Drosophila melanogaster Uaf1 WD repeat-containing protein 48 homolog [Q1LZ08]

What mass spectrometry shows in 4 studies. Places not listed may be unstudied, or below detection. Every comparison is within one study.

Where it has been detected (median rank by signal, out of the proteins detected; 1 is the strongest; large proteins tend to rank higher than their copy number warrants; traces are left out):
* preblastoderm embryo extract	rank 1200 of 2500 (1 study)
* head	rank 3200 of 5800 (2 studies, 3100 to 3200)
* prepupa	rank 4100 of 6900 (1 study)